**Actn3, Actinin alpha 3, Rattus norvegicus**

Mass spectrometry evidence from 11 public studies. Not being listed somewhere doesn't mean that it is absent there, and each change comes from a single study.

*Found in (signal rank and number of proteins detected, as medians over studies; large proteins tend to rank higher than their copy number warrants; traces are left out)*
- plantaris muscle — no. 15 of 1100 (1 study)
- skeletal muscle — no. 43 of 3400 (1 study)
- tibialis anterior muscle — no. 20 of 640 (1 study)
- biotube graft — no. 270 of 1600 (1 study)
- lung — no. 630 of 5100 (1 study)
- cardiomyocytes — no. 1200 of 5500 (1 study)
- heart — no. 1400 of 4600 (3 studies, 890 to 2900)
- trigeminal ganglion — no. 2800 of 4800 (1 study)
- spinal cord — no. 4100 of 7100 (1 study)

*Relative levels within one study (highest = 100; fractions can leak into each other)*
- skeletal muscle 100, lung 2, kidney 1, testis 1

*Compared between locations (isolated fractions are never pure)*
- defect callus with scaffold vs contralateral bone, diabetic rats, 21 days [femoral bone tissue of rats]: 1.8× lower (n=4)
- lung vs kidney [Rattus norvegicus]: 2.3× higher (n=4)
- leg muscle vs kidney [Rattus norvegicus]: 130× higher (n=4)
- testis vs kidney [Rattus norvegicus]: 2.6× lower (n=4)